Title: Adaptor related protein complex 4 subunit epsilon 1 (AP4E1), Sus scrofa

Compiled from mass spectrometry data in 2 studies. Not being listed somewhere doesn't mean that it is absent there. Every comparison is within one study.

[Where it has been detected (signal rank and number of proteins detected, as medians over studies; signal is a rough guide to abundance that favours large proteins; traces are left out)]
left atrium — #2100 of 5200 (1 study)
left ventricle — #3200 of 5000 (1 study)
pancreatic ductal organoids — #5800 of 8300 (1 study)